Candida albicans SLM2 Phosphatidylinositol 4,5-bisphosphate-binding protein

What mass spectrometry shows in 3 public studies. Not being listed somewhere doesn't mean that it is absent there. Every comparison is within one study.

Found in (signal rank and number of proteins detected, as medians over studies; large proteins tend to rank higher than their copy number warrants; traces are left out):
* cultured cells | no. 2100 of 3800 (2 studies, 2100 to 2200)
* bone marrow-derived macrophages (Mus musculus with Candida albicans) | no. 6400 of 9300 (1 study)

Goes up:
* Candida albicans SC5314 cells; Lee medium vs YNB minimal medium: 2.1-fold (n=4)